Ras-related protein Rab7 (LOC100272622), Zea mays

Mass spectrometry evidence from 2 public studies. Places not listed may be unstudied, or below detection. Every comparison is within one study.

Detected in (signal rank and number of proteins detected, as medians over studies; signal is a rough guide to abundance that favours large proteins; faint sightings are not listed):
- root (Zea mays with Herbaspirillum seropedicae)	no. 370 of 1000 (1 study)
- leaf	no. 620 of 1200 (1 study)

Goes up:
- low nitrogen (10% N) vs high nitrogen (100% N) — leaves of popcorn inbred line P2 (high nitrogen use efficiency) at V6 stage — 1.9x (n=3)